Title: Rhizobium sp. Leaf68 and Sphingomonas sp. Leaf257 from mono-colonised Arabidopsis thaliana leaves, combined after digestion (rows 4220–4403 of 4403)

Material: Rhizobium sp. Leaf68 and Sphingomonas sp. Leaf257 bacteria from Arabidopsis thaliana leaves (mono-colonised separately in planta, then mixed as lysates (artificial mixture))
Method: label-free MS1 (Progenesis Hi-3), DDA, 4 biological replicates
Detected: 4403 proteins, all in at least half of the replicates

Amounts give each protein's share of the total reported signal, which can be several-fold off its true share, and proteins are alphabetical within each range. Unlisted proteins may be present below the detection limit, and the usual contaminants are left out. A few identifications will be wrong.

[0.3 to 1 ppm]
Gene or accession	Name	Matched species
1736231.3.peg.1122	Flagellar motor rotation protein MotA	Rhizobium sp. Leaf68
1736231.3.peg.1242	Transcriptional regulator, IclR family	Rhizobium sp. Leaf68
1736231.3.peg.1283	Polyketide synthase modules and related proteins	Rhizobium sp. Leaf68
1736231.3.peg.1296	putative membrane protein	Rhizobium sp. Leaf68
1736231.3.peg.130	hypothetical protein	Rhizobium sp. Leaf68
1736231.3.peg.1303	hypothetical protein	Rhizobium sp. Leaf68
1736231.3.peg.1415	hypothetical protein	Rhizobium sp. Leaf68
1736231.3.peg.1472	hypothetical protein	Rhizobium sp. Leaf68
1736231.3.peg.1560	hypothetical protein	Rhizobium sp. Leaf68
1736231.3.peg.1577	Heme-degrading monooxygenase, staphylobilin-producing (EC 1.14.99.48)	Rhizobium sp. Leaf68
1736231.3.peg.1583	Uracil-DNA glycosylase, family 1 (EC 3.2.2.27)	Rhizobium sp. Leaf68
1736231.3.peg.1721	Methyl-accepting chemotaxis protein	Rhizobium sp. Leaf68
1736231.3.peg.1764	Ferrous-iron efflux pump FieF	Rhizobium sp. Leaf68
1736231.3.peg.1791	diguanylate cyclase/phosphodiesterase (GGDEF & EAL domains) with PAS/PAC sensor(s)	Rhizobium sp. Leaf68
1736231.3.peg.1870	Lipopolysaccharide core biosynthesis mannosyltransferase WadC	Rhizobium sp. Leaf68
1736231.3.peg.1970	Cell division protein FtsA	Rhizobium sp. Leaf68
1736231.3.peg.1985	Positive regulator of CheA protein activity (CheW)	Rhizobium sp. Leaf68
1736231.3.peg.2001	ATP-dependent DNA helicase UvrD/PcrA (EC 3.6.4.12)	Rhizobium sp. Leaf68
1736231.3.peg.2011	Thymidylate synthase (EC 2.1.1.45)	Rhizobium sp. Leaf68
1736231.3.peg.2035	hypothetical protein	Rhizobium sp. Leaf68
1736231.3.peg.211	L-serine dehydratase, beta subunit (EC 4.3.1.17) / L-serine dehydratase, alpha subunit (EC 4.3.1.17)	Rhizobium sp. Leaf68
1736231.3.peg.2123	Methyl-accepting chemotaxis protein	Rhizobium sp. Leaf68
1736231.3.peg.2277	Oxidoreductase, molybdopterin-binding	Rhizobium sp. Leaf68
1736231.3.peg.2311		Rhizobium sp. Leaf68
1736231.3.peg.2359	Uncharacterized domain, not in CDD / GTP cyclohydrolase II (EC 3.5.4.25)	Rhizobium sp. Leaf68
1736231.3.peg.2483	Oligopeptide ABC transporter, permease protein OppB (TC 3.A.1.5.1)	Rhizobium sp. Leaf68
1736231.3.peg.2585	Dipeptide ABC transporter, permease protein DppC (TC 3.A.1.5.2)	Rhizobium sp. Leaf68
1736231.3.peg.2625	Positive regulator of CheA protein activity (CheW)	Rhizobium sp. Leaf68
1736231.3.peg.2628	Methyl-accepting chemotaxis sensor/transducer protein	Rhizobium sp. Leaf68
1736231.3.peg.2697	Branched-chain alpha-keto acid dehydrogenase, E1 component, alpha subunit (EC 1.2.4.4)	Rhizobium sp. Leaf68
1736231.3.peg.2738	Aliphatic sulfonate monooxygenase family, FMNH2- or F420-dependent	Rhizobium sp. Leaf68
1736231.3.peg.2750	Gluconate dehydratase (EC 4.2.1.39)	Rhizobium sp. Leaf68
1736231.3.peg.2815	Amidohydrolase	Rhizobium sp. Leaf68
1736231.3.peg.2824	Cystathionine gamma-synthase (EC 2.5.1.48)	Rhizobium sp. Leaf68
1736231.3.peg.2840	Methyl-accepting chemotaxis sensor/transducer protein	Rhizobium sp. Leaf68
1736231.3.peg.2875	Periplasmic aromatic aldehyde oxidoreductase, FAD binding subunit YagS	Rhizobium sp. Leaf68
1736231.3.peg.2885	hypothetical protein	Rhizobium sp. Leaf68
1736231.3.peg.2962	Dihydrodipicolinate synthase family protein APECO1_1389	Rhizobium sp. Leaf68
1736231.3.peg.2969	ABC transporter, ATP-binding protein (cluster 5, nickel/peptides/opines) / ABC transporter, ATP-binding protein (cluster 5, nickel/peptides/opines)	Rhizobium sp. Leaf68
1736231.3.peg.3133	Recombination protein RecR	Rhizobium sp. Leaf68
1736231.3.peg.3142	RND efflux system, inner membrane transporter	Rhizobium sp. Leaf68
1736231.3.peg.3185	Tripartite tricarboxylate transporter TctA family	Rhizobium sp. Leaf68
1736231.3.peg.3232	Phosphonates utilization ATP-binding protein PhnK	Rhizobium sp. Leaf68
1736231.3.peg.3281	Ribokinase (EC 2.7.1.15)	Rhizobium sp. Leaf68
1736231.3.peg.3310	Multimodular transpeptidase-transglycosylase (EC 2.4.1.129) (EC 3.4.-.-)	Rhizobium sp. Leaf68
1736231.3.peg.3367	Transcriptional regulator, LysR family	Rhizobium sp. Leaf68
1736231.3.peg.3370	ABC transporter, permease protein 2 (cluster 5, nickel/peptides/opines)	Rhizobium sp. Leaf68
1736231.3.peg.3391	Methyl-accepting chemotaxis sensor/transducer protein	Rhizobium sp. Leaf68
1736231.3.peg.3394	hypothetical protein	Rhizobium sp. Leaf68
1736231.3.peg.3410		Rhizobium sp. Leaf68
1736231.3.peg.3421	mandelate racemase/muconate lactonizing enzyme family protein	Rhizobium sp. Leaf68
1736231.3.peg.351	Serine acetyltransferase (EC 2.3.1.30)	Rhizobium sp. Leaf68
1736231.3.peg.3538	Transcriptional regulator, GntR family	Rhizobium sp. Leaf68
1736231.3.peg.3755	Diaminopimelate epimerase (EC 5.1.1.7)	Rhizobium sp. Leaf68
1736231.3.peg.3894	Chromosome (plasmid) partitioning protein ParA	Rhizobium sp. Leaf68
1736231.3.peg.4013	RNA polymerase ECF-type sigma factor	Rhizobium sp. Leaf68
1736231.3.peg.4122	Acetyltransferase, GNAT family	Rhizobium sp. Leaf68
1736231.3.peg.4171	Septum site-determining protein MinD	Rhizobium sp. Leaf68
1736231.3.peg.4186	NAD(FAD)-utilizing dehydrogenases	Rhizobium sp. Leaf68
1736231.3.peg.4385	Two-component transcriptional response regulator, LuxR family	Rhizobium sp. Leaf68
1736231.3.peg.4469	hypothetical protein	Rhizobium sp. Leaf68
1736231.3.peg.4471	Chemotaxis regulator - transmits chemoreceptor signals to flagellar motor components CheY	Rhizobium sp. Leaf68
1736231.3.peg.4492	Osmosensitive K+ channel histidine kinase KdpD	Rhizobium sp. Leaf68
1736231.3.peg.459	hypothetical protein	Rhizobium sp. Leaf68
1736231.3.peg.603	COG1896: Predicted hydrolases of HD superfamily	Rhizobium sp. Leaf68
1736231.3.peg.609	Hydroxymethylpyrimidine ABC transporter, substrate-binding component	Rhizobium sp. Leaf68
1736231.3.peg.663	Glycosyl transferase, family 2	Rhizobium sp. Leaf68
1736231.3.peg.713	hypothetical protein	Rhizobium sp. Leaf68
1736231.3.peg.805	Acetyltransferase	Rhizobium sp. Leaf68
1736231.3.peg.812	L,D-transpeptidase	Rhizobium sp. Leaf68
1736231.3.peg.840	hypothetical protein	Rhizobium sp. Leaf68
1736231.3.peg.85	Lipoyl synthase (EC 2.8.1.8)	Rhizobium sp. Leaf68
1736231.3.peg.865	predicted biotin regulatory protein BioR (GntR family)	Rhizobium sp. Leaf68
1736231.3.peg.881	Zinc ABC transporter, substrate-binding protein ZnuA	Rhizobium sp. Leaf68
1736231.3.peg.918	hypothetical protein	Rhizobium sp. Leaf68
1736231.3.peg.939	Methyl-accepting chemotaxis protein	Rhizobium sp. Leaf68
1736309.3.peg.1035	hypothetical protein	Sphingomonas sp. Leaf257
1736309.3.peg.1197	Putative type II restriction enzyme NmeDIP (EC 3.1.21.4) (Endonuclease NmeDIP) (R.NmeDIP)	Sphingomonas sp. Leaf257
1736309.3.peg.1701	hypothetical protein	Sphingomonas sp. Leaf257
1736309.3.peg.1825	hypothetical protein	Sphingomonas sp. Leaf257
1736309.3.peg.1961	hypothetical protein	Sphingomonas sp. Leaf257
1736309.3.peg.2005	Type II/IV secretion system ATPase TadZ/CpaE, associated with Flp pilus assembly	Sphingomonas sp. Leaf257
1736309.3.peg.204	hypothetical protein	Sphingomonas sp. Leaf257
1736309.3.peg.2372	hypothetical protein	Sphingomonas sp. Leaf257
1736309.3.peg.2583	TonB-dependent receptor	Sphingomonas sp. Leaf257
1736309.3.peg.2706	Ferrichrome-iron receptor	Sphingomonas sp. Leaf257
1736309.3.peg.281	hypothetical protein	Sphingomonas sp. Leaf257
1736309.3.peg.2898	hypothetical protein	Sphingomonas sp. Leaf257
1736309.3.peg.3039	Biotin synthase (EC 2.8.1.6)	Sphingomonas sp. Leaf257
1736309.3.peg.3046	Cytochrome O ubiquinol oxidase subunit III (EC 1.10.3.-)	Sphingomonas sp. Leaf257
1736309.3.peg.3068	hypothetical protein	Sphingomonas sp. Leaf257
1736309.3.peg.3347	hypothetical protein	Sphingomonas sp. Leaf257
1736309.3.peg.3384	Xylan 1,4-beta-xylosidase (EC 3.2.1.37)	Sphingomonas sp. Leaf257
1736309.3.peg.3399	Transcription-repair coupling factor	Sphingomonas sp. Leaf257
1736309.3.peg.4100	Zinc-regulated outer membrane receptor	Sphingomonas sp. Leaf257
1736309.3.peg.4186	hypothetical protein	Sphingomonas sp. Leaf257
1736309.3.peg.4259	Glycerol-3-phosphate regulon repressor GlpR	Sphingomonas sp. Leaf257
1736309.3.peg.4261	hypothetical protein	Sphingomonas sp. Leaf257
1736309.3.peg.740	UPF0758 family protein	Sphingomonas sp. Leaf257
1736309.3.peg.761	ApaG protein	Sphingomonas sp. Leaf257
1736309.3.peg.78	hypothetical protein	Sphingomonas sp. Leaf257
1736309.3.peg.902	hypothetical protein	Sphingomonas sp. Leaf257

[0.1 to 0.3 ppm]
Id	Protein	Organism
1736231.3.peg.1069	Flagellar basal-body rod protein FlgB	Rhizobium sp. Leaf68
1736231.3.peg.1087	DNA gyrase inhibitor YacG	Rhizobium sp. Leaf68
1736231.3.peg.1130	Na+/proline symporter / Sensor histidine kinase PrlS	Rhizobium sp. Leaf68
1736231.3.peg.140	Chloride channel protein	Rhizobium sp. Leaf68
1736231.3.peg.1501	Homodimeric efflux ABC transporter, ATP-binding/permease protein	Rhizobium sp. Leaf68
1736231.3.peg.1611	gamma-aminobutyric acid ABC transporter, permease protein 2	Rhizobium sp. Leaf68
1736231.3.peg.1638	hypothetical protein	Rhizobium sp. Leaf68
1736231.3.peg.1660	Putative esterase	Rhizobium sp. Leaf68
1736231.3.peg.1701	Hybrid sensory histidine kinase	Rhizobium sp. Leaf68
1736231.3.peg.1915	Transcriptional regulator, RpiR family	Rhizobium sp. Leaf68
1736231.3.peg.2016	Nitrilotriacetate monooxygenase component A (EC 1.14.13.-)	Rhizobium sp. Leaf68
1736231.3.peg.2055	hypothetical protein	Rhizobium sp. Leaf68
1736231.3.peg.2232	ABC transporter, substrate-binding protein (cluster 1, maltose/g3p/polyamine/iron)	Rhizobium sp. Leaf68
1736231.3.peg.2342	ABC transporter, substrate-binding protein (cluster 5, nickel/peptides/opines)	Rhizobium sp. Leaf68
1736231.3.peg.2430	Molybdopterin-guanine dinucleotide biosynthesis protein MobB	Rhizobium sp. Leaf68
1736231.3.peg.2432	Transcriptional regulator Atu4705, LysR family	Rhizobium sp. Leaf68
1736231.3.peg.2542	Oxidoreductase family protein	Rhizobium sp. Leaf68
1736231.3.peg.2796		Rhizobium sp. Leaf68
1736231.3.peg.2963	5-dehydro-4-deoxyglucarate dehydratase (EC 4.2.1.41)	Rhizobium sp. Leaf68
1736231.3.peg.3049	macromolecule metabolism	Rhizobium sp. Leaf68
1736231.3.peg.358	Cardiolipin synthase (EC 2.7.8.-) phosphatidylethanolamine-utilizing, bacterial type ClsC	Rhizobium sp. Leaf68
1736231.3.peg.364	Protein-disulfide isomerase	Rhizobium sp. Leaf68
1736231.3.peg.3709	Glycerol-3-phosphate dehydrogenase	Rhizobium sp. Leaf68
1736231.3.peg.3783	Uncharacterized MFS-type transporter	Rhizobium sp. Leaf68
1736231.3.peg.3868	Precorrin-2 C(20)-methyltransferase (EC 2.1.1.130)	Rhizobium sp. Leaf68
1736231.3.peg.4216	Methyl-accepting chemotaxis sensor/transducer protein	Rhizobium sp. Leaf68
1736231.3.peg.4221	Transcriptional regulator, GntR family	Rhizobium sp. Leaf68
1736231.3.peg.4344	hypothetical protein	Rhizobium sp. Leaf68
1736231.3.peg.4377	Mll3560 protein	Rhizobium sp. Leaf68
1736231.3.peg.4630	hypothetical protein	Rhizobium sp. Leaf68
1736231.3.peg.4634	Methyl-accepting chemotaxis protein	Rhizobium sp. Leaf68
1736231.3.peg.534	UDP-glucose 4-epimerase (EC 5.1.3.2)	Rhizobium sp. Leaf68
1736231.3.peg.542	Gluconokinase (EC 2.7.1.12) / oxidoreductase domain	Rhizobium sp. Leaf68
1736231.3.peg.738	Dihydrodipicolinate synthase family	Rhizobium sp. Leaf68
1736231.3.peg.839	hypothetical protein	Rhizobium sp. Leaf68
1736231.3.peg.960	Methyl-accepting chemotaxis protein	Rhizobium sp. Leaf68
1736309.3.peg.1090	hypothetical protein	Sphingomonas sp. Leaf257
1736309.3.peg.1243	hypothetical protein	Sphingomonas sp. Leaf257
1736309.3.peg.2194	Chromosome (plasmid) partitioning protein ParB	Sphingomonas sp. Leaf257
1736309.3.peg.2286	hypothetical protein	Sphingomonas sp. Leaf257
1736309.3.peg.2534	Xylan alpha-1,2-glucuronosidase (EC 3.2.1.131)	Sphingomonas sp. Leaf257
1736309.3.peg.2799	hypothetical protein	Sphingomonas sp. Leaf257
1736309.3.peg.3096	Rhodanese domain protein UPF0176, cyanobacterial/alphaproteobacterial subgroup	Sphingomonas sp. Leaf257
1736309.3.peg.93	hypothetical protein	Sphingomonas sp. Leaf257
1736309.3.peg.992	2-hydroxymuconate tautomerase-like protein	Sphingomonas sp. Leaf257

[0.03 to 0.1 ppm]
Id	Description	Matched species
1736231.3.peg.1576	Putative heme iron utilization protein	Rhizobium sp. Leaf68
1736231.3.peg.1851	Transcriptional regulator, LysR family	Rhizobium sp. Leaf68
1736231.3.peg.1862	hypothetical protein	Rhizobium sp. Leaf68
1736231.3.peg.1937	hypothetical protein	Rhizobium sp. Leaf68
1736231.3.peg.2306	Gll1766 protein	Rhizobium sp. Leaf68
1736231.3.peg.2381	COG0523: Putative GTPases (G3E family)	Rhizobium sp. Leaf68
1736231.3.peg.2385	hypothetical protein	Rhizobium sp. Leaf68
1736231.3.peg.2426	GTP 3',8-cyclase (EC 4.1.99.22)	Rhizobium sp. Leaf68
1736231.3.peg.2508	hypothetical protein	Rhizobium sp. Leaf68
1736231.3.peg.2801	vanillate O-demethylase oxygenase subunit	Rhizobium sp. Leaf68
1736231.3.peg.3295	FIG00451006: hypothetical protein	Rhizobium sp. Leaf68
1736231.3.peg.3486	alpha-galactosidase (EC 3.2.1.22)	Rhizobium sp. Leaf68
1736231.3.peg.3891	Protease HtpX homolog	Rhizobium sp. Leaf68
1736231.3.peg.401	Pole remodelling regulatory diguanylate cyclase	Rhizobium sp. Leaf68
1736231.3.peg.4058	hypothetical protein	Rhizobium sp. Leaf68
1736231.3.peg.4112	hypothetical protein	Rhizobium sp. Leaf68
1736231.3.peg.4468	ABC transporter, substrate-binding protein (cluster 5, nickel/peptides/opines)	Rhizobium sp. Leaf68
1736231.3.peg.669	hypothetical protein	Rhizobium sp. Leaf68
1736309.3.peg.1824	hypothetical protein	Sphingomonas sp. Leaf257
1736309.3.peg.2020	hypothetical protein	Sphingomonas sp. Leaf257
1736309.3.peg.2129	DNA polymerase-like protein PA0670	Sphingomonas sp. Leaf257
1736309.3.peg.222	hypothetical protein	Sphingomonas sp. Leaf257
1736309.3.peg.2597	hypothetical protein	Sphingomonas sp. Leaf257
1736309.3.peg.3218	hypothetical protein	Sphingomonas sp. Leaf257
1736309.3.peg.3333	hypothetical protein	Sphingomonas sp. Leaf257

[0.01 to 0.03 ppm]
Id	Protein name	Matched species
1736231.3.peg.3034	Ribosomal-protein-S18p-alanine acetyltransferase (EC 2.3.1.128)	Rhizobium sp. Leaf68
1736231.3.peg.3736	2'-5' RNA ligase	Rhizobium sp. Leaf68
1736231.3.peg.3965	D-Lactate dehydrogenase, cytochrome c-dependent (EC 1.1.2.4)	Rhizobium sp. Leaf68
1736231.3.peg.690	Class D beta-lactamase (EC 3.5.2.6)	Rhizobium sp. Leaf68
1736231.3.peg.848	hypothetical protein	Rhizobium sp. Leaf68
1736309.3.peg.2269	hypothetical protein	Sphingomonas sp. Leaf257
1736309.3.peg.687	Endonuclease III (EC 4.2.99.18)	Sphingomonas sp. Leaf257

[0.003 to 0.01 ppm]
Id	Protein
1736231.3.peg.1278	
1736231.3.peg.3886	Transcriptional regulator, GntR family

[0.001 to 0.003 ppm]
Id	Description	Matched species
1736231.3.peg.1315	TRAP dicarboxylate transporter, DctM subunit, unknown substrate 6	Rhizobium sp. Leaf68
1736231.3.peg.1574	FIG022160: hypothetical toxin	Rhizobium sp. Leaf68
1736309.3.peg.1146	Aldehyde dehydrogenase (EC 1.2.1.3)	Sphingomonas sp. Leaf257